moeB (Molybdopterin-synthase adenylyltransferase) in Bacillus subtilis [O31702]

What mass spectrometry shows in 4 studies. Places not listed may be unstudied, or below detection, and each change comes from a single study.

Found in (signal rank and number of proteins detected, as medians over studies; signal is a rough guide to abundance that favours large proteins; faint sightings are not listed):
• cultured cells — no. 920 of 1700 (3 studies, 620 to 1100)

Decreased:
• pellicle biofilm of Bacillus subtilis NCIB 3610; 20 h vs 8 h of biofilm growth: 3.6x (n=3)
• pellicle biofilm of Bacillus subtilis NCIB 3610; 32 h vs 8 h of biofilm growth: 4.7x (n=3)